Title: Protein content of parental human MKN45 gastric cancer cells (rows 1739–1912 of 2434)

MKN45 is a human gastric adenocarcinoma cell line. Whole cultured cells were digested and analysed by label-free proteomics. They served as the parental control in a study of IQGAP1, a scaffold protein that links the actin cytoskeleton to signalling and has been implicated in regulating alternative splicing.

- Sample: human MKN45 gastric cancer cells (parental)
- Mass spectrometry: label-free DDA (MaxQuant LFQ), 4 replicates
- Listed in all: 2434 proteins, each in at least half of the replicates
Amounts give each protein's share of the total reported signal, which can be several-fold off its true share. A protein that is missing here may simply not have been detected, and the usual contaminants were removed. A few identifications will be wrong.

Ubiquitin carboxyl-terminal hydrolase 5 (USP5) [P45974]: 42 ppm; Beta-galactoside alpha-2,6-sialyltransferase 1 (ST6GAL1) [P15907]: 42 ppm; NADH-ubiquinone oxidoreductase chain 1 (MT-ND1) [P03886]: 42 ppm, seen in 3 of 4; Glucose-6-phosphate exchanger SLC37A4 (SLC37A4) [O43826]: 42 ppm; Reticulophagy regulator 3 (RETREG3) [Q86VR2]: 42 ppm, seen in 3 of 4; Peptidyl-prolyl cis-trans isomerase C (PPIC) [P45877]: 42 ppm; 5'-AMP-activated protein kinase catalytic subunit alpha-1 (PRKAA1) [Q13131]: 42 ppm; Dual specificity mitogen-activated protein kinase kinase 3 (MAP2K3) [P46734]: 42 ppm; Lamin-B2 (LMNB2) [Q03252]: 42 ppm, seen in 3 of 4; Large ribosomal subunit protein uL23m (MRPL23) [Q16540]: 42 ppm, seen in 3 of 4; Gelsolin (GSN) [P06396]: 42 ppm; Torsin-1A (TOR1A) [O14656]: 42 ppm; Atlastin-2 (ATL2) [Q8NHH9]: 42 ppm, seen in 3 of 4; Laminin subunit alpha-3 (LAMA3) [Q16787]: 42 ppm; Ras-related protein Rab-5B (RAB5B) [P61020]: 42 ppm, seen in 3 of 4; Exocyst complex component 1 (EXOC1) [Q9NV70]: 42 ppm, seen in 3 of 4; DnaJ homolog subfamily C member 1 (DNAJC1) [Q96KC8]: 42 ppm; Ankyrin repeat and SAM domain-containing protein 1A (ANKS1A) [Q92625]: 42 ppm; Tensin-4 (TNS4) [Q8IZW8]: 42 ppm.
Cingulin (CGN) [Q9P2M7]: 41 ppm; Dihydroxyacetone phosphate acyltransferase (GNPAT) [O15228]: 41 ppm, seen in 3 of 4; AP-3 complex subunit mu-1 (AP3M1) [Q9Y2T2]: 41 ppm; Transmembrane protein 41A (TMEM41A) [Q96HV5]: 41 ppm; Renin receptor (ATP6AP2) [O75787]: 41 ppm, seen in 3 of 4; NEDD4 family-interacting protein 1 (NDFIP1) [Q9BT67]: 41 ppm, seen in 3 of 4; Retinol dehydrogenase 13 (RDH13) [Q8NBN7]: 41 ppm, seen in 3 of 4; Proteasome assembly chaperone 1 (PSMG1) [O95456]: 41 ppm; Acyl-CoA:lysophosphatidylglycerol acyltransferase 1 (LPGAT1) [Q92604]: 41 ppm, seen in 3 of 4; CLIP-associating protein 1 (CLASP1) [Q7Z460]: 41 ppm; Isocitrate dehydrogenase [NADP] cytoplasmic (IDH1) [O75874]: 41 ppm; Microtubule-associated protein RP/EB family member 2 (MAPRE2) [Q15555]: 41 ppm, seen in 3 of 4; ATP synthase F(0) complex subunit 8 (MT-ATP8) [P03928]: 40 ppm; Protein kinase C alpha type (PRKCA) [P17252]: 40 ppm; Cyclin-dependent kinase 2 (CDK2) [P24941]: 40 ppm, seen in 3 of 4; Acyl-CoA-binding protein (DBI) [P07108]: 40 ppm, seen in 2 of 4; Tropomodulin-3 (TMOD3) [Q9NYL9]: 40 ppm; Adenylate kinase isoenzyme 1 (AK1) [P00568]: 40 ppm, seen in 3 of 4; Protein diaphanous homolog 2 (DIAPH2) [O60879]: 40 ppm.
Leucine-rich repeat-containing protein 1 (LRRC1) [Q9BTT6]: 40 ppm; Neurobeachin-like protein 2 (NBEAL2) [Q6ZNJ1]: 40 ppm, seen in 3 of 4; Cytoplasmic dynein 1 light intermediate chain 2 (DYNC1LI2) [O43237]: 40 ppm; Gamma-aminobutyric acid receptor-associated protein (GABARAP) [O95166]: 40 ppm; GTPase HRas (HRAS) [P01112]: 40 ppm; Isochorismatase domain-containing protein 1 (ISOC1) [Q96CN7]: 40 ppm; Alpha-1,2-mannosyltransferase ALG9 (ALG9) [Q9H6U8]: 40 ppm, seen in 2 of 4; Large ribosomal subunit protein uL24m (MRPL24) [Q96A35]: 40 ppm; Proteasome subunit alpha type-2 (PSMA2) [P25787]: 39 ppm; Eukaryotic initiation factor 4A-II (EIF4A2) [Q14240]: 39 ppm, seen in 3 of 4; mRNA export factor RAE1 (RAE1) [P78406]: 39 ppm, seen in 3 of 4; Syntaxin-8 (STX8) [Q9UNK0]: 39 ppm, seen in 3 of 4; RNA-binding protein 12 (RBM12) [Q9NTZ6]: 39 ppm; Vacuolar protein sorting-associated protein 28 homolog (VPS28) [Q9UK41]: 39 ppm, seen in 3 of 4; Lysosome-associated membrane glycoprotein 2 (LAMP2) [P13473]: 39 ppm, seen in 3 of 4; Ras-related protein R-Ras (RRAS) [P10301]: 39 ppm; Phosphomevalonate kinase (PMVK) [Q15126]: 39 ppm; Protein canopy homolog 3 (CNPY3) [Q9BT09]: 39 ppm, seen in 3 of 4; CTP synthase 1 (CTPS1) [P17812]: 39 ppm.
Acidic leucine-rich nuclear phosphoprotein 32 family member A (ANP32A) [P39687]: 39 ppm, seen in 3 of 4; ATPase GET3 (GET3) [O43681]: 39 ppm; Rab3 GTPase-activating protein catalytic subunit (RAB3GAP1) [Q15042]: 39 ppm; Disintegrin and metalloproteinase domain-containing protein 9 (ADAM9) [Q13443]: 39 ppm; Protein YIPF4 (YIPF4) [Q9BSR8]: 39 ppm, seen in 3 of 4; TIP41-like protein (TIPRL) [O75663]: 39 ppm, seen in 3 of 4; Ceroid-lipofuscinosis neuronal protein 6 (CLN6) [Q9NWW5]: 39 ppm, seen in 3 of 4; Malate dehydrogenase, cytoplasmic (MDH1) [P40925]: 38 ppm, seen in 2 of 4; G-rich sequence factor 1 (GRSF1) [Q12849]: 38 ppm, seen in 3 of 4; Growth factor receptor-bound protein 2 (GRB2) [P62993]: 38 ppm; Succinate dehydrogenase cytochrome b560 subunit, mitochondrial (SDHC) [Q99643]: 38 ppm, seen in 2 of 4; Polyamine-transporting ATPase 13A3 (ATP13A3) [Q9H7F0]: 38 ppm, seen in 3 of 4; ATP-binding cassette sub-family B member 10, mitochondrial (ABCB10) [Q9NRK6]: 38 ppm, seen in 3 of 4; Probable ATP-dependent RNA helicase DDX17 (DDX17) [Q92841]: 38 ppm; Aldo-keto reductase family 1 member C1 (AKR1C1) [Q04828]: 38 ppm, seen in 3 of 4; Coiled-coil domain-containing protein 22 (CCDC22) [O60826]: 38 ppm, seen in 3 of 4; Peroxisomal membrane protein PEX16 (PEX16) [Q9Y5Y5]: 38 ppm, seen in 3 of 4; Transcription and mRNA export factor ENY2 (ENY2) [Q9NPA8]: 38 ppm; Large ribosomal subunit protein bL21m (MRPL21) [Q7Z2W9]: 38 ppm, seen in 3 of 4.
Golgi SNAP receptor complex member 2 (GOSR2) [O14653]: 38 ppm, seen in 3 of 4; Ferroptosis suppressor protein 1 (AIFM2) [Q9BRQ8]: 38 ppm; Chitinase domain-containing protein 1 (CHID1) [Q9BWS9]: 38 ppm, seen in 3 of 4; Kinesin-like protein KIF21A (KIF21A) [Q7Z4S6]: 38 ppm; Structural maintenance of chromosomes protein 2 (SMC2) [O95347]: 38 ppm; Exocyst complex component 2 (EXOC2) [Q96KP1]: 38 ppm, seen in 3 of 4; CCR4-NOT transcription complex subunit 2 (CNOT2) [Q9NZN8]: 38 ppm, seen in 3 of 4; Sialate O-acetylesterase (SIAE) [Q9HAT2]: 38 ppm, seen in 3 of 4; Actin-related protein 2/3 complex subunit 1A (A0A1W2PNV4): 37 ppm; 3-keto-steroid reductase/17-beta-hydroxysteroid dehydrogenase 7 (HSD17B7) [P56937]: 37 ppm, seen in 3 of 4; Nuclear pore complex protein Nup107 (NUP107) [P57740]: 37 ppm, seen in 3 of 4; Ragulator complex protein LAMTOR2 (LAMTOR2) [Q9Y2Q5]: 37 ppm; Deoxyribonuclease-2-alpha (DNASE2) [O00115]: 37 ppm, seen in 3 of 4; Choline transporter-like protein 1 (SLC44A1) [Q8WWI5]: 37 ppm, seen in 3 of 4; Pyruvate dehydrogenase protein X component, mitochondrial (PDHX) [O00330]: 37 ppm, seen in 3 of 4; Glycerol-3-phosphate acyltransferase 3 (GPAT3) [Q53EU6]: 37 ppm, seen in 3 of 4; Ras-related protein Rab-22A (RAB22A) [Q9UL26]: 37 ppm; BRCA2 and CDKN1A-interacting protein (BCCIP) [Q9P287]: 37 ppm, seen in 3 of 4; Legumain (LGMN) [Q99538]: 37 ppm, seen in 3 of 4.
NADH dehydrogenase [ubiquinone] 1 beta subcomplex subunit 5, mitochondrial (NDUFB5) [O43674]: 37 ppm, seen in 2 of 4; Thymidylate kinase (DTYMK) [P23919]: 37 ppm; Copine-1 (CPNE1) [Q99829]: 37 ppm; N-acetylneuraminate-9-phosphate synthase (NANS) [Q9NR45]: 36 ppm, seen in 3 of 4; Glutamine amidotransferase-like class 1 domain-containing protein 3, mitochondrial (GATD3) [P0DPI2]: 36 ppm, seen in 3 of 4; Short-chain dehydrogenase/reductase 3 (DHRS3) [O75911]: 36 ppm, seen in 3 of 4; Serine/threonine-protein kinase PAK 4 (PAK4) [O96013]: 36 ppm; Protein kinase C and casein kinase substrate in neurons protein 3 (PACSIN3) [Q9UKS6]: 36 ppm, seen in 3 of 4; Glutaryl-CoA dehydrogenase, mitochondrial (GCDH) [Q92947]: 36 ppm, seen in 3 of 4; Protein mono-ADP-ribosyltransferase PARP4 (PARP4) [Q9UKK3]: 36 ppm; Polypeptide N-acetylgalactosaminyltransferase 5 (GALNT5) [Q7Z7M9]: 36 ppm, seen in 3 of 4; Vacuolar protein sorting-associated protein 51 homolog (VPS51) [Q9UID3]: 36 ppm; Protein NDRG3 (NDRG3) [Q9UGV2]: 36 ppm, seen in 2 of 4; 14-3-3 protein sigma (SFN) [P31947]: 36 ppm, seen in 3 of 4; Multivesicular body subunit 12A (MVB12A) [Q96EY5]: 36 ppm; Stromal cell-derived factor 2 (SDF2) [Q99470]: 36 ppm, seen in 3 of 4; Serine/threonine-protein kinase WNK1 (WNK1) [Q9H4A3]: 36 ppm; Metalloreductase STEAP3 (STEAP3) [Q658P3]: 36 ppm, seen in 3 of 4; Casein kinase II subunit beta (CSNK2B) [P67870]: 36 ppm, seen in 3 of 4.
BUB3-interacting and GLEBS motif-containing protein ZNF207 (ZNF207) [O43670]: 36 ppm, seen in 3 of 4; Dynein regulatory complex subunit 3 (DRC3) [Q9H069]: 36 ppm; Serine/arginine-rich splicing factor 5 (SRSF5) [Q13243]: 35 ppm, seen in 3 of 4; Small ribosomal subunit protein uS9m (MRPS9) [P82933]: 35 ppm, seen in 3 of 4; BRI3-binding protein (BRI3BP) [Q8WY22]: 35 ppm, seen in 2 of 4; Beta-1,3-galactosyltransferase 5 (B3GALT5) [Q9Y2C3]: 35 ppm, seen in 3 of 4; Glutathione S-transferase Mu 3 (GSTM3) [P21266]: 35 ppm, seen in 3 of 4; Macrophage-stimulating protein receptor (MST1R) [Q04912]: 35 ppm, seen in 3 of 4; Paxillin (PXN) [P49023]: 35 ppm; Tumor protein D53 (TPD52L1) [Q16890]: 35 ppm; Large ribosomal subunit protein mL48 (MRPL48) [Q96GC5]: 35 ppm; Golgin subfamily A member 7 (GOLGA7) [Q7Z5G4]: 35 ppm; Lactoylglutathione lyase (GLO1) [Q04760]: 35 ppm, seen in 3 of 4; Protein HTATIP2 (HTATIP2) [Q9BUP3]: 35 ppm, seen in 3 of 4; Peptidyl-prolyl cis-trans isomerase FKBP9 (FKBP9) [O95302]: 35 ppm, seen in 3 of 4; Transaldolase (TALDO1) [P37837]: 35 ppm, seen in 3 of 4; Serine/threonine-protein kinase/endoribonuclease IRE2 (ERN2) [Q76MJ5]: 35 ppm, seen in 3 of 4; Vitamin K-dependent gamma-carboxylase (GGCX) [P38435]: 35 ppm, seen in 3 of 4; Armadillo repeat-containing protein 10 (ARMC10) [Q8N2F6]: 34 ppm, seen in 2 of 4.
Large ribosomal subunit protein uL2m (MRPL2) [Q5T653]: 34 ppm, seen in 3 of 4; Tubulin alpha-4A chain (TUBA4A) [P68366]: 34 ppm, seen in 3 of 4; Surfeit locus protein 1 (SURF1) [Q15526]: 34 ppm, seen in 2 of 4; Transmembrane protein 11, mitochondrial (TMEM11) [P17152]: 34 ppm, seen in 2 of 4; Tyrosine-protein kinase FRK (FRK) [P42685]: 34 ppm, seen in 3 of 4; Nuclear factor NF-kappa-B p105 subunit (NFKB1) [P19838]: 34 ppm, seen in 3 of 4; Poliovirus receptor (PVR) [P15151]: 34 ppm, seen in 3 of 4; NLR family member X1 (NLRX1) [Q86UT6]: 34 ppm, seen in 3 of 4; Nectin-2 (NECTIN2) [Q92692]: 34 ppm, seen in 3 of 4; Enhancer of mRNA-decapping protein 3 (EDC3) [Q96F86]: 34 ppm, seen in 3 of 4; Disks large homolog 1 (DLG1) [Q12959]: 34 ppm; Golgin subfamily A member 4 (GOLGA4) [Q13439]: 34 ppm, seen in 3 of 4; Nuclear distribution protein nudE homolog 1 (NDE1/NDEL1) [Q9NXR1]: 34 ppm; Lactadherin (MFGE8) [Q08431]: 34 ppm; Very long chain fatty acid elongase 1 (ELOVL1) [Q9BW60]: 34 ppm; Proteasome subunit beta type-3 (PSMB3) [P49720]: 34 ppm, seen in 3 of 4; Protein ITPRID2 (ITPRID2) [P28290]: 34 ppm, seen in 3 of 4; Large ribosomal subunit protein mL44 (MRPL44) [Q9H9J2]: 34 ppm, seen in 3 of 4; F-actin-uncapping protein LRRC16A (CARMIL1) [Q5VZK9]: 34 ppm, seen in 3 of 4.
Ceruloplasmin (CP) [P00450]: 33 ppm, seen in 3 of 4; Large ribosomal subunit protein bL32m (MRPL32) [Q9BYC8]: 33 ppm, seen in 3 of 4; V-type proton ATPase subunit E 1 (ATP6V1E1) [P36543]: 33 ppm; La-related protein 4 (LARP4) [Q71RC2]: 33 ppm, seen in 3 of 4; Nucleoprotein TPR (TPR) [P12270]: 33 ppm, seen in 3 of 4; Glutaredoxin-related protein 5, mitochondrial (GLRX5) [Q86SX6]: 33 ppm, seen in 3 of 4; Poly [ADP-ribose] polymerase 1 (PARP1) [P09874]: 33 ppm; SRSF protein kinase 1 (SRPK1) [Q96SB4]: 33 ppm; Acetyl-CoA acetyltransferase, cytosolic (ACAT2) [Q9BWD1]: 33 ppm, seen in 3 of 4; Asparaginyl-tRNA synthetase (NARS2) [Q96I59]: 33 ppm, seen in 3 of 4; Leucine-rich repeat-containing protein 57 (LRRC57) [Q8N9N7]: 33 ppm, seen in 3 of 4; MICOS complex subunit MIC13 (MICOS13) [Q5XKP0]: 33 ppm, seen in 2 of 4; Prenylcysteine oxidase 1-like (PCYOX1L) [Q8NBM8]: 33 ppm; Calmodulin-3 (CALM3/CALM2/CALM1) [P0DP25]: 33 ppm, seen in 2 of 4; Cleavage and polyadenylation specificity factor subunit 6 (CPSF6) [Q16630]: 33 ppm, seen in 3 of 4; Uncharacterized protein FAM241A (FAM241A) [Q8N8J7]: 33 ppm; FERM, ARHGEF and pleckstrin domain-containing protein 1 (FARP1) [Q9Y4F1]: 33 ppm; Nicastrin (NCSTN) [Q92542]: 33 ppm, seen in 3 of 4; Xyloside xylosyltransferase 1 (XXYLT1) [Q8NBI6]: 32 ppm, seen in 3 of 4.
Quinone oxidoreductase (CRYZ) [Q08257]: 32 ppm, seen in 3 of 4; Retinoic acid-induced protein 3 (GPRC5A) [Q8NFJ5]: 32 ppm, seen in 2 of 4; Exocyst complex component 5 (EXOC5) [O00471]: 32 ppm, seen in 3 of 4.